Title: TIMM29 (Mitochondrial import inner membrane translocase subunit Tim29) in Homo sapiens (entries 1 to 200 of 400)

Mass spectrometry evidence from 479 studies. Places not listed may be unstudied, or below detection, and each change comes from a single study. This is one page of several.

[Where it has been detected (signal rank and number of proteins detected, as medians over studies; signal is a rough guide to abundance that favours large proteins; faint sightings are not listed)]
143B cells; #520 of 4500 (1 study)
CD8+ CAR-T cells; #650 of 6400 (1 study)
OV231 cells; #880 of 7200 (1 study)
PEO1 cells; #870 of 6300 (1 study)
1321N1 cells; #1400 of 11000 (1 study)
Merkel cell carcinoma xenograft tumor (Homo sapiens with Mus musculus); #2000 of 11000 (1 study)
jejunal mucosa; #1800 of 6400 (1 study)
NCI-H23 cells; #1900 of 6100 (2 studies, 1800 to 2000)
blastocyst; #1800 of 5800 (1 study)
soleus muscle; #1900 of 5800 (1 study)
skin tumor; #2000 of 6500 (1 study)
frontal cortex; #1600 of 3900 (2 studies, 1500 to 1600)
perirhinal cortex; #1700 of 4900 (1 study)
EBC-1 cells; #2100 of 7100 (1 study)
epithelial cells; #1400 of 2900 (1 study)
iPSC-derived cardioids; #1800 of 4600 (1 study)
OV81.2 cells; #2300 of 7200 (1 study)
Huh7 cells (Homo sapiens with MERS coronavirus); #2300 of 6900 (1 study)
telencephalic organoids; #2100 of 5900 (1 study)
BJ-5ta cells; #2200 of 6400 (1 study)
NUGC-4 cells; #1400 of 2300 (1 study)
BT40 cells; #1900 of 4600 (1 study)
entorhinal cortex; #2000 of 4800 (1 study)
induced hepatocytes; #2200 of 5900 (1 study)
NCI-H1975 cells; #2600 of 7900 (1 study)
KYSE-270 cells; #2700 of 8300 (1 study)
MKN45 cells; #1500 of 2400 (1 study)
OVCAR-3 cells; #2800 of 8700 (2 studies, 1400 to 4100)
prostate cancer organoids; #2500 of 7100 (1 study)
parietal cortex; #1800 of 3700 (1 study)
trophectoderm-like cells; #2800 of 8600 (1 study)
SU.86.86 cells; #2700 of 7900 (1 study)
LNCaP cells; #2500 of 6300 (5 studies, 1900 to 4400)
2-cell embryo; #2400 of 6100 (1 study)
H460 cells; #2500 of 6500 (1 study)
bladder cancer cell lines; #2200 of 4900 (1 study)
HEK293T cells (Homo sapiens with Severe acute respiratory syndrome coronavirus 2); #2400 of 5200 (1 study)
valve interstitial cells; #2900 of 7600 (1 study)
differentiated neural progenitor cells; #2500 of 5900 (1 study)
interventricular septum; #2500 of 5400 (1 study)
H4 neuroglioma cells; #2000 of 3500 (1 study)
imBMEP-A cells; #2000 of 3500 (1 study)
HEL cells; #2600 of 5500 (1 study)
cerebellum; #2100 of 3700 (1 study)
occipital artery; #2300 of 4200 (1 study)
cerebral cortex; #2700 of 6100 (2 studies, 2100 to 3400)
MEG-01 cells; #3000 of 7300 (2 studies, 2900 to 3000)
Huh7 cells (Homo sapiens with SARS coronavirus); #2800 of 6500 (1 study)
PC-3 cells; #2900 of 6600 (8 studies, middle half 2300 to 3300)
hepatocytes; #2500 of 5100 (3 studies, 2200 to 2800)
microglia; #3000 of 7200 (1 study)
H4 cells; #2500 of 5100 (1 study)
jejunal enterocytes; #2800 of 6200 (1 study)
WaGa cells (Homo sapiens with Merkel cell polyomavirus); #2200 of 4000 (1 study)
brain; #2600 of 5500 (2 studies, 1500 to 3800)
left ventricle myocardium; #1800 of 2700 (1 study)
right ventricle myocardium; #1800 of 2600 (1 study)
HPAF-II cells; #2100 of 3400 (2 studies, 1300 to 2900)
NBL-S cells; #2200 of 3900 (1 study)
NB1 cells; #3300 of 8300 (2 studies, 2400 to 4100)
occipital cortex; #2200 of 3800 (1 study)
BLM cells; #3200 of 7700 (1 study)
Huh7 cells (Homo sapiens with Severe acute respiratory syndrome coronavirus 2); #3100 of 7600 (1 study)
cardiac organoids; #2600 of 5200 (2 studies, 1900 to 3400)
colorectal cancer organoids; #2900 of 6400 (1 study)
articular chondrocytes; #3100 of 7200 (1 study)
NCI-H292 cells; #2800 of 6000 (1 study)
N/TERT-1 keratinocytes; #3000 of 6900 (1 study)
MDA-MB-231 cells; #2700 of 5700 (13 studies, middle half 2400 to 3800)
A549-ACE2 cells (Homo sapiens with Severe acute respiratory syndrome-related coronavirus); #2800 of 5700 (1 study)
Huh7 cells; #3200 of 7600 (7 studies, 2800 to 4600)
kidney cortex; #2900 of 6200 (1 study)
TT cells; #3300 of 8100 (1 study)
NCI-H2030 cells; #2800 of 5600 (2 studies, 2200 to 3300)
fibroblasts; #3200 of 7600 (1 study)
induced neurons; #3200 of 7600 (3 studies, 2500 to 3400)
hippocampus; #2600 of 4700 (2 studies, 2300 to 2800)
liver sinusoidal endothelial cells; #3100 of 6800 (1 study)
A549 cells (Homo sapiens with Influenza B virus); #2700 of 5300 (1 study)
adrenal gland; #3100 of 6900 (2 studies, 2500 to 3800)
BE(2)-C cells; #3300 of 7400 (1 study)
KM12 cells; #2800 of 5500 (2 studies, 2500 to 3200)
mobilized peripheral blood CD34+ cells; #3500 of 8300 (1 study)
temporal cortex; #2600 of 4800 (2 studies)
exocrine pancreas; #2900 of 5800 (2 studies, 2100 to 3700)
heart; #2300 of 3500 (2 studies, 1800 to 2700)
monocyte-derived macrophages; #2900 of 5800 (3 studies, 1800 to 4600)
temporal lobe; #2300 of 3800 (1 study)
cultured cancer cells; #3500 of 8300 (1 study)
CD4+ T cells; #3400 of 7700 (2 studies, 1700 to 5100)
U-87 MG cells; #3400 of 7900 (2 studies, 3400 to 3500)
Panc-1 cells; #3400 of 7800 (3 studies, 870 to 4400)
lung adenocarcinoma cells; #3300 of 7100 (2 studies, 2900 to 3600)
thoracic aorta; #3200 of 6800 (1 study)
cortical organoids; #3000 of 6100 (1 study)
skin fibroblasts; #3400 of 7300 (2 studies, 3300 to 3400)
dermal fibroblasts; #3000 of 5800 (3 studies, 2800 to 4900)
mesenchymal stem cells; #3200 of 6800 (1 study)
HLE-B3 cells; #2700 of 4600 (1 study)
A431 cells; #3500 of 7900 (3 studies, 2500 to 4800)
CA1 region of hippocampus; #2900 of 5300 (1 study)
midbrain organoids; #3100 of 6300 (1 study)
leukemic stem/progenitor cells; #3500 of 7800 (1 study)
OMM2.3 cells; #2300 of 3300 (1 study)
SK-N-BE(2)-C cells; #2700 of 4700 (1 study)
white matter; #3300 of 6900 (1 study)
cancer cell lines; #3400 of 7300 (1 study)
293T cells; #3500 of 7600 (1 study)
primary hepatocytes; #3000 of 5400 (2 studies, 2900 to 3000)
pancreas; #3200 of 6200 (3 studies, 3000 to 3400)
right atrium; #2900 of 5200 (2 studies, 2900 to 3000)
colon goblet cells; #3300 of 6800 (1 study)
HEK293 cells; #3400 of 7100 (27 studies, middle half 2600 to 4200)
293T cells (Homo sapiens with Severe acute respiratory syndrome coronavirus 2); #3500 of 7600 (1 study)
jejunal enteroids; #3300 of 6700 (1 study)
VCaP cells; #3200 of 6300 (2 studies, 3100 to 3400)
SK-MEL-147 cells; #3600 of 8000 (1 study)
dentate gyrus; #2800 of 4900 (1 study)
SW480 cells; #3500 of 7400 (6 studies, 2400 to 4900)
proximal tubular epithelial cells; #3300 of 6400 (1 study)
ERα-CALUX cells; #2800 of 4700 (1 study)
K562 cells; #3300 of 6500 (14 studies, middle half 2800 to 3500)
LX-2 cells; #3500 of 7300 (2 studies, 2200 to 4900)
AML blasts; #3100 of 5800 (2 studies, 2700 to 3500)
bone marrow stromal stem cells; #2500 of 3700 (1 study)
MCF-7 cells; #3300 of 6600 (17 studies, middle half 2700 to 3700)
T-REx-293 cells; #3900 of 8900 (1 study)
kidney; #2800 of 4500 (1 study)
iPSC-derived cardiomyocytes; #3300 of 6400 (4 studies, 2300 to 4500)
peripheral blood mononuclear cells; #3200 of 5900 (2 studies, 2100 to 4300)
temporal artery; #2700 of 4200 (1 study)
hippocampal graft (Homo sapiens with Mus musculus); #3600 of 7600 (1 study)
KM12C cells; #3400 of 6800 (1 study)
HepAD38 cells; #2800 of 4400 (1 study)
RCC4 cells; #3300 of 6300 (1 study)
KG-1a cells; #3200 of 6000 (1 study)
RPMI-8226 cells; #3300 of 6200 (2 studies, 3100 to 3600)
SK-MEL-28 cells; #4400 of 11000 (1 study)
breast tumor; #2900 of 4600 (3 studies, 1700 to 4300)
LPS141 cells; #3800 of 8200 (1 study)
MIA PaCa-2 cells; #3200 of 5600 (6 studies, 2500 to 4100)
premotor cortex; #2600 of 3700 (1 study)
H441 cells; #3700 of 7600 (3 studies, 1800 to 4800)
HEK293T cells; #3300 of 6100 (18 studies, middle half 2500 to 3900)
451Lu cells; #2700 of 4000 (1 study)
bone marrow plasma cells; #3000 of 4900 (2 studies, 2000 to 4000)
pancreatic islets; #3600 of 6900 (1 study)
THP-1 macrophages; #3200 of 5500 (2 studies, 2900 to 3500)
melanoma; #3400 of 6100 (2 studies, 2400 to 4400)
SW1463 cells; #4000 of 8600 (1 study)
induced pluripotent stem cells; #3900 of 7800 (10 studies, middle half 3000 to 4200)
IMR-90 cells; #3800 of 7500 (1 study)
Capan-2 cells; #3100 of 4900 (1 study)
limbal epithelial stem cells; #2800 of 4100 (1 study)
keratinocytes; #3000 of 4600 (2 studies, 2900 to 3000)
A549 cells; #3800 of 7300 (15 studies, middle half 2900 to 4400)
T47D cells; #3500 of 6400 (2 studies, 2700 to 4400)
SK-OV-3 cells; #3100 of 4800 (1 study)
22Rv1 cells; #3400 of 6000 (5 studies, 2300 to 3800)
OECM-1 cells; #3600 of 6700 (1 study)
prefrontal cortex; #4100 of 8500 (1 study)
MDA-MB-468 cells; #3600 of 6700 (3 studies, 2000 to 3700)
HepG2 cells; #3800 of 7400 (14 studies, middle half 3500 to 4300)
SK-MEL-2 cells; #3600 of 6600 (1 study)
MV4-11 cells; #3700 of 7000 (4 studies, 2900 to 4100)
pericytes; #3600 of 6500 (1 study)
ovarian tumor; #3800 of 7300 (3 studies, 3200 to 4300)
Caco-2 cells (Homo sapiens with Severe acute respiratory syndrome coronavirus 2); #3400 of 5900 (2 studies, 2900 to 4000)
Panc 10.05 cells; #3300 of 5500 (1 study)
EA.hy926 cells; #4000 of 7900 (2 studies, 3800 to 4100)
prostate cancer cells; #4100 of 8400 (2 studies, 3700 to 4500)
SK-N-BE(2) cells; #3600 of 6600 (2 studies, 3600 to 3700)
iPSC-derived endothelial cells; #3700 of 6700 (1 study)
Caco-2 cells; #3500 of 5900 (2 studies, 3000 to 4000)
astrocytes (Homo sapiens with Human immunodeficiency virus 1 with Severe acute respiratory syndrome coronavirus 2); #3400 of 5600 (1 study)
LS180 cells; #4700 of 11000 (1 study)
HaCaT cells; #3600 of 6200 (4 studies, 1300 to 4500)
A549-ACE2 cells; #3500 of 6000 (2 studies, 2800 to 4300)
astrocytes; #3400 of 5600 (1 study)
OE33 cells; #3400 of 5500 (1 study)
left ventricle; #3600 of 6200 (3 studies, 3200 to 4400)
UT-7 cells; #3500 of 5900 (1 study)
granulosa cells; #3100 of 4600 (1 study)
skin organoid epidermis; #3800 of 7100 (1 study)
DU145 cells; #3600 of 6200 (2 studies, 3000 to 4200)
SH-SY5Y cells; #4200 of 8400 (7 studies, 3100 to 6200)
left atrium; #3300 of 5300 (1 study)
KM12L4a cells; #3500 of 5600 (1 study)
liver; #3300 of 5200 (6 studies, 2300 to 3900)
gastric cancer cell lines; #4000 of 7500 (1 study)
SW620 cells; #3800 of 6800 (3 studies, 3400 to 4900)
HMy2.C1R cells; #4100 of 7700 (1 study)
A549-ACE2 cells (Homo sapiens with Severe acute respiratory syndrome coronavirus 2); #3600 of 6000 (2 studies, 2800 to 4300)
bile duct; #3200 of 4600 (1 study)
A549 cells (Homo sapiens with Influenza A virus); #4300 of 8600 (3 studies, 3100 to 4600)
H1299 cells; #4000 of 7500 (2 studies, 3700 to 4400)
MD55A3 cells; #4100 of 7700 (1 study)
iPSC-derived astrocytes; #3600 of 6000 (2 studies, 3100 to 4200)
Ishikawa cells; #3800 of 6800 (1 study)
HT-1080 cells; #4200 of 8200 (3 studies, 2700 to 4600)